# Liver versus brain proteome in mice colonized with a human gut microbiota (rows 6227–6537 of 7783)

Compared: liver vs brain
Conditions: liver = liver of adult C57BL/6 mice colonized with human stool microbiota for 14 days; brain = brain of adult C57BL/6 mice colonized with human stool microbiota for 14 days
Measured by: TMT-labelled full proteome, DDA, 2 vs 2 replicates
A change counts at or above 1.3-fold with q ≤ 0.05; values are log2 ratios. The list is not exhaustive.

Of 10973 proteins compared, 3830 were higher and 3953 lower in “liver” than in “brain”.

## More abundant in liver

| Symbol | Protein | Log2 fold change | Consistent replicates |
| --- | --- | --- | --- |
| St7l | Suppressor of tumorigenicity 7 protein-like | +0.6 | 2/2 |
| Dhx32 | Putative pre-mRNA-splicing factor ATP-dependent RNA helicase DHX32 | +0.6 | 2/2 |
| Znhit2 | Zinc finger HIT domain-containing protein 2 | +0.6 | 2/2 |
| Tmem131 | Transmembrane protein 131 | +0.6 | 2/2 |
| Slc22a12 | Solute carrier family 22 member 12 | +0.6 | 2/2 |
| Mtmr10 | Myotubularin-related protein 10 | +0.6 | 2/2 |
| Hoxd8 | Homeobox protein Hox-D8 | +0.6 | 2/2 |
| Cdan1 | Codanin-1 | +0.6 | 2/2 |
| Slc7a2 | Cationic amino acid transporter 2 | +0.6 | 2/2 |
| Q9D7E4 | UPF0449 protein C19orf25 homolog | +0.6 | 2/2 |
| Aamp | Angio-associated migratory protein | +0.6 | 2/2 |
| Prkd2 | Serine/threonine-protein kinase D2 | +0.6 | 2/2 |
| Slco1a6 | Solute carrier organic anion transporter family member 1A6 | +0.6 | 2/2 |
| Mrpl18 | Large ribosomal subunit protein uL18m | +0.6 | 2/2 |
| Spp2 | Secreted phosphoprotein 24 | +0.6 | 2/2 |
| Trmt5 | tRNA (guanine(37)-N(1))-methyltransferase | +0.6 | 2/2 |
| Hs1bp3 | HCLS1-binding protein 3 | +0.6 | 2/2 |
| Nhlrc1 | E3 ubiquitin-protein ligase NHLRC1 | +0.6 | 2/2 |
| Nlrc4 | NLR family CARD domain-containing protein 4 | +0.6 | 2/2 |
| Cstb | Cystatin-B | +0.6 | 2/2 |
| Fgd5 | FYVE, RhoGEF and PH domain-containing protein 5 | +0.6 | 2/2 |
| Sec24c | Sec24-related gene family, member C (S. cerevisiae) | +0.6 | 2/2 |
| Pdss1 | All trans-polyprenyl-diphosphate synthase PDSS1 | +0.6 | 2/2 |
| Cryl1 | Lambda-crystallin homolog | +0.6 | 2/2 |
| Gabpb2 | GA-binding protein subunit beta-2 | +0.6 | 2/2 |
| Stk35 | Serine/threonine-protein kinase 35 | +0.6 | 2/2 |
| Uimc1 | BRCA1-A complex subunit RAP80 | +0.6 | 2/2 |
| Tac1 | Protachykinin-1 | +0.6 | 2/2 |
| Pyroxd2 | Pyridine nucleotide-disulfide oxidoreductase domain-containing protein 2 | +0.6 | 2/2 |
| Mrpl22 | Large ribosomal subunit protein uL22m | +0.6 | 2/2 |
| Utp25 | U3 small nucleolar RNA-associated protein 25 homolog | +0.6 | 2/2 |
| Adcyap1 | Pituitary adenylate cyclase-activating polypeptide | +0.6 | 2/2 |
| Klhl9 | Kelch-like protein 9 | +0.6 | 2/2 |
| Lims2 | LIM and senescent cell antigen-like-containing domain protein 2 | +0.6 | 2/2 |
| Jak3 | Tyrosine-protein kinase JAK3 | +0.6 | 2/2 |
| Klhdc10 | Kelch domain-containing protein 10 | +0.6 | 2/2 |
| Chac2 | Putative glutathione-specific gamma-glutamylcyclotransferase 2 | +0.6 | 2/2 |
| Znf277 | Zinc finger protein 277 | +0.6 | 2/2 |
| Diablo | Diablo IAP-binding mitochondrial protein | +0.6 | 2/2 |
| Filip1l | Filamin A-interacting protein 1-like | +0.6 | 2/2 |
| Serpinb6b | NK13 | +0.6 | 2/2 |
| Fam151a | Protein FAM151A | +0.6 | 2/2 |
| Hspa13 | Heat shock 70 kDa protein 13 | +0.6 | 2/2 |
| Uso1 | General vesicular transport factor p115 | +0.6 | 2/2 |
| Cnn2 | Calponin-2 | +0.6 | 2/2 |
| Sdhaf2 | Succinate dehydrogenase assembly factor 2, mitochondrial | +0.6 | 2/2 |
| Efhc1 | EF-hand domain-containing protein 1 | +0.6 | 2/2 |
| Nbeal1 | Neurobeachin-like 1 | +0.6 | 2/2 |
| Skic8 | Superkiller complex protein 8 | +0.6 | 2/2 |
| Dtd2 | D-aminoacyl-tRNA deacylase 2 | +0.6 | 2/2 |
| Vmac | Vimentin-type intermediate filament-associated coiled-coil protein | +0.6 | 2/2 |
| Prob1 | Proline-rich basic protein 1 | +0.6 | 2/2 |
| Pyroxd1 | Pyridine nucleotide-disulfide oxidoreductase domain-containing protein 1 | +0.6 | 2/2 |
| Sel1l | Protein sel-1 homolog 1 | +0.6 | 2/2 |
| Nufip1 | FMR1-interacting protein NUFIP1 | +0.6 | 2/2 |
| Ecsit | Evolutionarily conserved signaling intermediate in Toll pathway, mitochondrial | +0.6 | 2/2 |
| Rpf1 | Ribosome production factor 1 | +0.6 | 2/2 |
| Glt28d2 | N-acetylglucosaminyldiphosphodolichol N-acetylglucosaminyltransferase | +0.6 | 2/2 |
| Tial1 | Nucleolysin TIAR | +0.6 | 2/2 |
| Trp53rka | non-specific serine/threonine protein kinase | +0.6 | 2/2 |
| Arhgef19 | Rho guanine nucleotide exchange factor 19 | +0.6 | 2/2 |
| Nfkb2 | Nuclear factor NF-kappa-B p100 subunit | +0.6 | 2/2 |
| Phf11 | PHD finger protein 11 | +0.6 | 2/2 |
| Pgd | 6-phosphogluconate dehydrogenase, decarboxylating | +0.6 | 2/2 |
| Mgat3 | Beta-1,4-mannosyl-glycoprotein 4-beta-N-acetylglucosaminyltransferase | +0.6 | 2/2 |
| Vwa5a | von Willebrand factor A domain-containing protein 5A | +0.6 | 2/2 |
| Mrpl47 | Large ribosomal subunit protein uL29m | +0.6 | 2/2 |
| Abhd3 | Phospholipase ABHD3 | +0.6 | 2/2 |
| Rcbtb2 | RCC1 and BTB domain-containing protein 2 | +0.6 | 2/2 |
| Nemp1 | Nuclear envelope integral membrane protein 1 | +0.6 | 2/2 |
| Calu | Calumenin | +0.6 | 2/2 |
| Copg2 | Coatomer subunit gamma-2 | +0.6 | 2/2 |
| Churc1 | Protein Churchill | +0.6 | 2/2 |
| Rbis | Ribosomal biogenesis factor | +0.6 | 2/2 |
| Cisd2 | CDGSH iron-sulfur domain-containing protein 2 | +0.6 | 2/2 |
| Itgb6 | Integrin beta-6 | +0.6 | 2/2 |
| Cox10 | Protoheme IX farnesyltransferase, mitochondrial | +0.6 | 2/2 |
| Nfia | Nuclear factor 1 A-type | +0.6 | 2/2 |
| Rcbtb1 | RCC1 and BTB domain-containing protein 1 | +0.6 | 2/2 |
| Sufu | Suppressor of fused homolog | +0.6 | 2/2 |
| Psmd2 | 26S proteasome non-ATPase regulatory subunit 2 | +0.6 | 2/2 |
| Calml4 | Calmodulin-like protein 4 | +0.6 | 2/2 |
| Trim56 | E3 ubiquitin-protein ligase TRIM56 | +0.6 | 2/2 |
| Polr1g | DNA-directed RNA polymerase I subunit RPA34 | +0.6 | 2/2 |
| Bloc1s4 | Biogenesis of lysosome-related organelles complex 1 subunit 4 | +0.6 | 2/2 |
| Sec22a | Vesicle-trafficking protein SEC22a | +0.6 | 2/2 |
| Snx5 | Sorting nexin-5 | +0.6 | 2/2 |
| Psmd3 | 26S proteasome non-ATPase regulatory subunit 3 | +0.6 | 2/2 |
| Fgd6 | FYVE, RhoGEF and PH domain-containing protein 6 | +0.6 | 2/2 |
| Ireb2 | Iron-responsive element-binding protein 2 | +0.6 | 2/2 |
| Znf524 | Zinc finger protein 524 | +0.6 | 2/2 |
| Atp13a1 | Endoplasmic reticulum transmembrane helix translocase | +0.6 | 2/2 |
| Siglec1 | Sialoadhesin | +0.6 | 2/2 |
| Zpr1 | Zinc finger protein ZPR1 | +0.6 | 2/2 |
| Fubp3 | Far upstream element (FUSE)-binding protein 3 | +0.6 | 2/2 |
| Usp47 | Ubiquitin carboxyl-terminal hydrolase 47 | +0.6 | 2/2 |
| Gimap7 | GTPase, IMAP family member 7 | +0.6 | 2/2 |
| Nr1i2 | Nuclear receptor subfamily 1 group I member 2 | +0.6 | 2/2 |
| Ccser1 | Serine-rich coiled-coil domain-containing protein 1 | +0.6 | 2/2 |
| Gpn1 | GPN-loop GTPase 1 | +0.6 | 2/2 |
| Cox19 | Cytochrome c oxidase assembly protein COX19 | +0.6 | 2/2 |
| Srrm1 | Serine/arginine repetitive matrix protein 1 | +0.6 | 2/2 |
| Arhgap45 | Rho GTPase-activating protein 45 | +0.5 | 2/2 |
| Eif2b3 | Eukaryotic translation initiation factor 2B, subunit 3 | +0.5 | 2/2 |
| P20040 | H-2 class II histocompatibility antigen, E-Q beta chain | +0.5 | 2/2 |
| Dohh | Deoxyhypusine hydroxylase | +0.5 | 2/2 |
| Paics | Bifunctional phosphoribosylaminoimidazole carboxylase/phosphoribosylaminoimidazole succinocarboxamide synthetase | +0.5 | 2/2 |
| Cdh16 | Cadherin-16 | +0.5 | 2/2 |
| Usp4 | Ubiquitin carboxyl-terminal hydrolase 4 | +0.5 | 2/2 |
| Thada | tRNA (32-2'-O)-methyltransferase regulator THADA | +0.5 | 2/2 |
| Slc30a10 | Calcium/manganese antiporter SLC30A10 | +0.5 | 2/2 |
| Arfrp1 | ADP-ribosylation factor-related protein 1 | +0.5 | 2/2 |
| Vcp | Transitional endoplasmic reticulum ATPase | +0.5 | 2/2 |
| Sirt5 | NAD-dependent protein deacylase sirtuin-5, mitochondrial | +0.5 | 2/2 |
| Tm6sf2 | Transmembrane 6 superfamily member 2 | +0.5 | 2/2 |
| Itpkc | Inositol-trisphosphate 3-kinase C | +0.5 | 2/2 |
| Cacfd1 | Calcium channel flower homolog | +0.5 | 2/2 |
| Slc5a10 | Sodium/mannose cotransporter SLC5A10 | +0.5 | 2/2 |
| Crtc2 | CREB-regulated transcription coactivator 2 | +0.5 | 2/2 |
| Abt1 | Activator of basal transcription 1 | +0.5 | 2/2 |
| Txndc17 | Thioredoxin domain-containing protein 17 | +0.5 | 2/2 |
| Tmigd1 | Transmembrane and immunoglobulin domain-containing protein 1 | +0.5 | 2/2 |
| Ap1m2 | AP-1 complex subunit mu-2 | +0.5 | 2/2 |
| Cdh5 | Cadherin-5 | +0.5 | 2/2 |
| Dtnbp1 | Dysbindin | +0.5 | 2/2 |
| Ebna1bp2 | Probable rRNA-processing protein EBP2 | +0.5 | 2/2 |
| Dnm2 | Dynamin-2 | +0.5 | 2/2 |
| Anxa9 | Annexin A9 | +0.5 | 2/2 |
| Plek | Pleckstrin | +0.5 | 2/2 |
| Sult1c2 | Sulfotransferase 1C2 | +0.5 | 2/2 |
| Gbp3 | Guanylate-binding protein 3 | +0.5 | 2/2 |
| Clptm1l | Lipid scramblase CLPTM1L | +0.5 | 2/2 |
| Eif2ak3 | Eukaryotic translation initiation factor 2-alpha kinase 3 | +0.5 | 2/2 |
| Dnaaf5 | Dynein axonemal assembly factor 5 | +0.5 | 2/2 |
| Psmc1 | 26S proteasome regulatory subunit 4 | +0.5 | 2/2 |
| Pros1 | Vitamin K-dependent protein S | +0.5 | 2/2 |
| Plekhg3 | Pleckstrin homology domain-containing family G member 3 | +0.5 | 2/2 |
| Wdfy4 | WD repeat- and FYVE domain-containing protein 4 | +0.5 | 2/2 |
| Gk | Glycerol kinase | +0.5 | 2/2 |
| Cdkal1 | Threonylcarbamoyladenosine tRNA methylthiotransferase | +0.5 | 2/2 |
| Dnaja1 | DnaJ homolog subfamily A member 1 | +0.5 | 2/2 |
| Scrn3 | Secernin-3 | +0.5 | 2/2 |
| Dhx34 | Probable ATP-dependent RNA helicase DHX34 | +0.5 | 2/2 |
| Nat9 | Alpha/beta-tubulin-N-acetyltransferase 9 | +0.5 | 2/2 |
| Grsf1 | G-rich sequence factor 1 | +0.5 | 2/2 |
| Anxa2 | Annexin A2 | +0.5 | 2/2 |
| Crybg3 | Beta/gamma crystallin domain-containing protein 3 | +0.5 | 2/2 |
| Abhd14a | Protein ABHD14A | +0.5 | 2/2 |
| Odf2 | Outer dense fiber protein 2 | +0.5 | 2/2 |
| Kdm2a | Lysine-specific demethylase 2A | +0.5 | 2/2 |
| Kat2b | Histone acetyltransferase KAT2B | +0.5 | 2/2 |
| Yju2b | Probable splicing factor YJU2B | +0.5 | 2/2 |
| C7 | Complement component C7 | +0.5 | 2/2 |
| Col6a4 | Collagen alpha-4(VI) chain | +0.5 | 2/2 |
| Emc1 | ER membrane protein complex subunit 1 | +0.5 | 2/2 |

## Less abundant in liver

| Gene | Protein name | Log2 fold change | Consistent replicates |
| --- | --- | --- | --- |
| Pfdn2 | Prefoldin subunit 2 | -0.7 | 2/2 |
| Isca1 | Iron-sulfur cluster assembly 1 homolog, mitochondrial | -0.7 | 2/2 |
| Pdzrn3 | E3 ubiquitin-protein ligase PDZRN3 | -0.7 | 2/2 |
| Tenm3 | Teneurin-3 | -0.7 | 2/2 |
| Znf521 | Zinc finger protein 521 | -0.7 | 2/2 |
| Plxnb3 | Plexin-B3 | -0.7 | 2/2 |
| Adipor1 | Adiponectin receptor protein 1 | -0.7 | 2/2 |
| Pde5a | cGMP-specific 3',5'-cyclic phosphodiesterase | -0.7 | 2/2 |
| Ift122 | Intraflagellar transport protein 122 homolog | -0.7 | 2/2 |
| Ift46 | Intraflagellar transport protein 46 homolog | -0.7 | 2/2 |
| Eeig2 | EEIG family member 2 | -0.7 | 2/2 |
| Uvrag | UV radiation resistance-associated protein | -0.7 | 2/2 |
| Fem1c | Protein fem-1 homolog C | -0.7 | 2/2 |
| Zfyve9 | Zinc finger FYVE domain-containing protein | -0.7 | 2/2 |
| Tcf20 | Transcription factor 20 | -0.7 | 2/2 |
| Bbs1 | BBSome complex member BBS1 | -0.7 | 2/2 |
| Cfap74 | Cilia- and flagella-associated protein 74 | -0.7 | 2/2 |
| Vps33a | Vacuolar protein sorting-associated protein 33A | -0.7 | 2/2 |
| Fundc2 | FUN14 domain-containing protein 2 | -0.7 | 2/2 |
| Adar | Double-stranded RNA-specific adenosine deaminase | -0.7 | 2/2 |
| Iap | IgE-binding protein | -0.7 | 2/2 |
| Agfg2 | Arf-GAP domain and FG repeat-containing protein 2 | -0.7 | 2/2 |
| Arhgap17 | Rho GTPase-activating protein 17 | -0.7 | 2/2 |
| Soat1 | Sterol O-acyltransferase 1 | -0.7 | 2/2 |
| Flt1 | Vascular endothelial growth factor receptor 1 | -0.7 | 2/2 |
| Bltp2 | Bridge-like lipid transfer protein family member 2 | -0.7 | 2/2 |
| Rab35 | Ras-related protein Rab-35 | -0.7 | 2/2 |
| Obsl1 | Obscurin-like protein 1 | -0.7 | 2/2 |
| Tubg1 | Tubulin gamma-1 chain | -0.7 | 2/2 |
| Mkrn1 | E3 ubiquitin-protein ligase makorin-1 | -0.7 | 2/2 |
| Nucks1 | Nuclear ubiquitous casein and cyclin-dependent kinase substrate 1 | -0.7 | 2/2 |
| Smarcb1 | SWI/SNF-related matrix-associated actin-dependent regulator of chromatin subfamily B member 1 | -0.7 | 2/2 |
| Hnrnph1 | Heterogeneous nuclear ribonucleoprotein H | -0.7 | 2/2 |
| Emsy | BRCA2-interacting transcriptional repressor EMSY | -0.7 | 2/2 |
| Fam219b | Protein FAM219B | -0.7 | 2/2 |
| H1-1 | Histone H1.1 | -0.7 | 2/2 |
| Igsf3 | Immunoglobulin superfamily member 3 | -0.7 | 2/2 |
| Dynlt3 | Dynein light chain Tctex-type 3 | -0.7 | 2/2 |
| Capn2 | Calpain-2 catalytic subunit | -0.7 | 2/2 |
| Ctdspl | CTD small phosphatase-like protein | -0.7 | 2/2 |
| Lzts2 | Leucine zipper putative tumor suppressor 2 | -0.7 | 2/2 |
| Atxn10 | Ataxin-10 | -0.7 | 2/2 |
| Hmox2 | Heme oxygenase 2 | -0.7 | 2/2 |
| Hnrnpll | Heterogeneous nuclear ribonucleoprotein L-like | -0.7 | 2/2 |
| Plxna3 | Plexin-A3 | -0.7 | 2/2 |
| Zmat2 | Zinc finger matrin-type protein 2 | -0.7 | 2/2 |
| Xpo5 | Exportin-5 | -0.7 | 2/2 |
| Tspan5 | Tetraspanin-5 | -0.7 | 2/2 |
| Reps1 | RalBP1-associated Eps domain-containing protein 1 | -0.7 | 2/2 |
| Tyw5 | tRNA wybutosine-synthesizing protein 5 | -0.7 | 2/2 |
| Rhobtb2 | Rho-related BTB domain-containing protein 2 | -0.7 | 2/2 |
| Trappc5 | Trafficking protein particle complex subunit 5 | -0.7 | 2/2 |
| Elp5 | Elongator complex protein 5 | -0.7 | 2/2 |
| Cd44 | CD44 antigen | -0.7 | 2/2 |
| Unc13b | Protein unc-13 homolog B | -0.7 | 2/2 |
| Map3k13 | Mitogen-activated protein kinase kinase kinase 13 | -0.7 | 2/2 |
| Mrm1 | rRNA methyltransferase 1, mitochondrial | -0.7 | 2/2 |
| Faap100 | Fanconi anemia core complex-associated protein 100 | -0.7 | 2/2 |
| Slc22a23 | Solute carrier family 22 member 23 | -0.7 | 2/2 |
| Pja2 | E3 ubiquitin-protein ligase Praja-2 | -0.6 | 2/2 |
| Cstf2t | Cleavage stimulation factor subunit 2 tau variant | -0.6 | 2/2 |
| Tomm5 | Mitochondrial import receptor subunit TOM5 homolog | -0.6 | 2/2 |
| Cc2d2a | Coiled-coil and C2 domain-containing protein 2A | -0.6 | 2/2 |
| Tubgcp2 | Gamma-tubulin complex component 2 | -0.6 | 2/2 |
| Sri | Sorcin | -0.6 | 2/2 |
| Ngb | Neuroglobin | -0.6 | 2/2 |
| Bbs9 | Protein PTHB1 | -0.6 | 2/2 |
| Frs3 | Fibroblast growth factor receptor substrate 3 | -0.6 | 2/2 |
| Csmd1 | CUB and sushi domain-containing protein 1 | -0.6 | 2/2 |
| Fbxo10 | F-box only protein 10 | -0.6 | 2/2 |
| Helz | Probable helicase with zinc finger domain | -0.6 | 2/2 |
| Bltp3b | Bridge-like lipid transfer protein family member 3B | -0.6 | 2/2 |
| Tmem9 | Proton-transporting V-type ATPase complex assembly regulator TMEM9 | -0.6 | 2/2 |
| Bcl2 | Apoptosis regulator Bcl-2 | -0.6 | 2/2 |
| Mon1b | Vacuolar fusion protein MON1 homolog B | -0.6 | 2/2 |
| Dcaf7 | DDB1- and CUL4-associated factor 7 | -0.6 | 2/2 |
| Znrf1 | E3 ubiquitin-protein ligase ZNRF1 | -0.6 | 2/2 |
| Cbl | E3 ubiquitin-protein ligase CBL | -0.6 | 2/2 |
| Znf532 | Zinc finger protein 532 | -0.6 | 2/2 |
| Chmp2b | Charged multivesicular body protein 2b | -0.6 | 2/2 |
| Alms1 | Centrosome-associated protein ALMS1 | -0.6 | 2/2 |
| Sgcb | Beta-sarcoglycan | -0.6 | 2/2 |
| Kgd4 | Alpha-ketoglutarate dehydrogenase component 4 | -0.6 | 2/2 |
| Bclaf1 | Bcl-2-associated transcription factor 1 | -0.6 | 2/2 |
| Slc25a3 | Solute carrier family 25 member 3 | -0.6 | 2/2 |
| Fbxl20 | F-box/LRR-repeat protein 20 | -0.6 | 2/2 |
| Golga7 | Golgin subfamily A member 7 | -0.6 | 2/2 |
| Setd1a | Histone-lysine N-methyltransferase SETD1A | -0.6 | 2/2 |
| Uba1 | Ubiquitin-like modifier-activating enzyme 1 | -0.6 | 2/2 |
| Nexn | Nexilin | -0.6 | 2/2 |
| Smad9 | Mothers against decapentaplegic homolog 9 | -0.6 | 2/2 |
| Atg9a | Autophagy-related protein 9A | -0.6 | 2/2 |
| Prrc2b | Protein PRRC2B | -0.6 | 2/2 |
| S100a1 | Protein S100-A1 | -0.6 | 2/2 |
| Vwa5b2 | von Willebrand factor A domain-containing protein 5B2 | -0.6 | 2/2 |
| Cc2d1a | Coiled-coil and C2 domain-containing protein 1A | -0.6 | 2/2 |
| RtcA | RNA 3'-terminal phosphate cyclase | -0.6 | 2/2 |
| Acvr1b | Activin receptor type-1B | -0.6 | 2/2 |
| Capzb | F-actin-capping protein subunit beta | -0.6 | 2/2 |
| Ubl4a | Ubiquitin-like protein 4A | -0.6 | 2/2 |
| Stx2 | Syntaxin-2 | -0.6 | 2/2 |
| Itih5 | Inter-alpha-trypsin inhibitor heavy chain H5 | -0.6 | 2/2 |
| Ift140 | Intraflagellar transport protein 140 homolog | -0.6 | 2/2 |
| Tk2 | Thymidine kinase 2, mitochondrial | -0.6 | 2/2 |
| Hspa12b | Heat shock 70 kDa protein 12B | -0.6 | 2/2 |
| Satb1 | DNA-binding protein SATB1 | -0.6 | 2/2 |
| Ift56 | Intraflagellar transport protein 56 | -0.6 | 2/2 |
| Tspyl1 | Testis-specific Y-encoded-like protein 1 | -0.6 | 2/2 |
| Ddr1 | Epithelial discoidin domain-containing receptor 1 | -0.6 | 2/2 |
| Hnrnpl | Heterogeneous nuclear ribonucleoprotein L | -0.6 | 2/2 |
| Fbxo45 | F-box/SPRY domain-containing protein 1 | -0.6 | 2/2 |
| Grik5 | Glutamate receptor ionotropic, kainate 5 | -0.6 | 2/2 |
| Dmac2l | ATP synthase subunit s, mitochondrial | -0.6 | 2/2 |
| Nopchap1 | NOP protein chaperone 1 | -0.6 | 2/2 |
| Itm2b | Integral membrane protein 2B | -0.6 | 2/2 |
| Entr1 | Endosome-associated-trafficking regulator 1 | -0.6 | 2/2 |
| Ddhd2 | Triacylglycerol hydrolase DDHD2 | -0.6 | 2/2 |
| Tmem134 | Transmembrane protein 134 | -0.6 | 2/2 |
| Chadl | Chondroadherin-like protein | -0.6 | 2/2 |
| Dtx3 | Probable E3 ubiquitin-protein ligase DTX3 | -0.6 | 2/2 |
| Rgma | Repulsive guidance molecule A | -0.6 | 2/2 |
| Abhd17a | Alpha/beta hydrolase domain-containing protein 17A | -0.6 | 2/2 |
| Tctn1 | Tectonic-1 | -0.6 | 2/2 |
| Guk1 | Guanylate kinase | -0.6 | 2/2 |
| Ifi44 | Interferon-induced protein 44 | -0.6 | 2/2 |
| Dr1 | Protein Dr1 | -0.6 | 2/2 |
| Cdipt | CDP-diacylglycerol--inositol 3-phosphatidyltransferase | -0.6 | 2/2 |
| Scmh1 | Polycomb protein SCMH1 | -0.6 | 2/2 |
| Lig4 | DNA ligase 4 | -0.6 | 2/2 |
| Vps35 | Vacuolar protein sorting-associated protein 35 | -0.6 | 2/2 |
| Zfr | Zinc finger RNA-binding protein | -0.6 | 2/2 |
| Ddx55 | ATP-dependent RNA helicase DDX55 | -0.6 | 2/2 |
| Niban2 | Protein Niban 2 | -0.6 | 2/2 |
| Mdm1 | Nuclear protein MDM1 | -0.6 | 2/2 |
| Wdsub1 | WD repeat, SAM and U-box domain-containing protein 1 | -0.6 | 2/2 |
| Ift43 | Intraflagellar transport protein 43 homolog | -0.6 | 2/2 |
| Nutf2 | Nuclear transport factor 2 | -0.6 | 2/2 |
| Sos1 | Son of sevenless homolog 1 | -0.6 | 2/2 |
| Fubp1 | Far upstream element-binding protein 1 | -0.6 | 2/2 |
| Fam98b | Protein FAM98B | -0.6 | 2/2 |
| Shroom2 | Protein Shroom2 | -0.6 | 2/2 |
| Eeig1 | Early estrogen-induced gene 1 protein | -0.6 | 2/2 |
| Tubb1 | Tubulin beta-1 chain | -0.6 | 2/2 |
| Erbb2 | Receptor tyrosine-protein kinase erbB-2 | -0.6 | 2/2 |
| Scn7a | Sodium channel protein type 7 subunit alpha | -0.6 | 2/2 |
| Cbx6 | Chromobox protein homolog 6 | -0.6 | 2/2 |
| Col4a4 | Collagen alpha-4(IV) chain | -0.6 | 2/2 |
| Nedd8 | Ubiquitin-like protein NEDD8 | -0.6 | 2/2 |
| Slc25a5 | ADP/ATP translocase 2 | -0.6 | 2/2 |
| Cfap410 | Cilia- and flagella-associated protein 410 | -0.6 | 2/2 |
| St3gal6 | Type 2 lactosamine alpha-2,3-sialyltransferase | -0.6 | 2/2 |
| Mterf2 | Transcription termination factor 2, mitochondrial | -0.6 | 2/2 |
| Ighmbp2 | DNA-binding protein SMUBP-2 | -0.6 | 2/2 |
| Rab11a | Ras-related protein Rab-11A | -0.6 | 2/2 |
| Pwwp3b | PWWP domain-containing DNA repair factor 3B | -0.6 | 2/2 |
| Ciapin1 | Anamorsin | -0.6 | 2/2 |